Title: PRPF19 (Pre-mRNA-processing factor 19), Gallus gallus

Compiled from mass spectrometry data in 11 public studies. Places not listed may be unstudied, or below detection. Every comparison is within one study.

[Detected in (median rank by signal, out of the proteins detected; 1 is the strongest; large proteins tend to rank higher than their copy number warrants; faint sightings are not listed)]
  chondrogenic micromass culture; no. 390 of 5900 (1 study)
  midbrain; no. 430 of 5800 (1 study)
  DT40 cells; no. 420 of 5100 (2 studies, 250 to 590)
  DF-1 cells (Gallus gallus with Infectious bursal disease virus); no. 420 of 2900 (1 study)
  DF-1 cells; no. 490 of 2800 (1 study)
  brain; no. 900 of 6300 (1 study)
  liver; no. 920 of 3300 (2 studies, 770 to 1100)
  bursa of Fabricius (Gallus gallus with Reticuloendotheliosis virus); no. 1300 of 5600 (1 study)
  embryonic fibroblasts; no. 820 of 2300 (1 study)
  skeletal muscle; no. 690 of 1000 (1 study)

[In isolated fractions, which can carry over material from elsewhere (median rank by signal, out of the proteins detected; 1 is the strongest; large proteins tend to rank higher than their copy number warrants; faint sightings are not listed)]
  DT40 cells, chromatin; no. 100 of 4200 (1 study)

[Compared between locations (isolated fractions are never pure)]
  migrasomes (collagen) vs cell body — Gallus gallus embryo cells — 2× lower (n=3)
  migrasomes (trypsin) vs cell body — Gallus gallus embryo cells — 1.9× lower (n=2)